Title: Serine/threonine-protein kinase BSK5 (BSK5), Arabidopsis thaliana [Q9FIL1]

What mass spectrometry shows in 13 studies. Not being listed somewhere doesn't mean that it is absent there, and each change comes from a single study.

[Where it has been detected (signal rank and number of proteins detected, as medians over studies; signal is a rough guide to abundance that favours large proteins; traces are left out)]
seedling | no. 2700 of 5000 (3 studies, 2000 to 3300)
root | no. 3500 of 7800 (2 studies, 1900 to 5100)
seed | no. 4600 of 7800 (1 study)
whole plant | no. 7100 of 10000 (1 study)

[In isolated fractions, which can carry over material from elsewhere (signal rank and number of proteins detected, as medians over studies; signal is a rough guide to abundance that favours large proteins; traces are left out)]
root, plasma membrane | no. 930 of 4800 (1 study)
cultured cells, clathrin-coated vesicles | no. 980 of 3400 (1 study)

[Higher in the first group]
seeds of Arabidopsis thaliana accession Col-0 | imbibed (48 h) vs after-ripened seeds, monosomal fraction | 3.9x (n=3)

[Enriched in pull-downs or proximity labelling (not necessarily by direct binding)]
streptavidin pull-downs from roots of Arabidopsis thaliana seedlings fed biotin | CASP1-TurboID vs cytosolic TurboID | quantified only in CASP1-TurboID (n=3)
streptavidin pull-downs from biotin-treated rhm1-1 mutant seedlings expressing TurboID-YFP-LTI6b vs streptavidin pull-downs from biotin-treated rhm1-1 mutant seedlings without TurboID construct | TurboID-YFP-LTI6b pull-down vs untagged rhm1-1 background | quantified only in LTI6b in rhm1-1 (n=3)
miniTurbo proximity-labelling pull-downs from Arabidopsis thaliana seedlings | NRL5 P335L-miniTurbo pull-down vs promoter-only YFP-miniTurbo, both on control plates | 2.5x (n=6)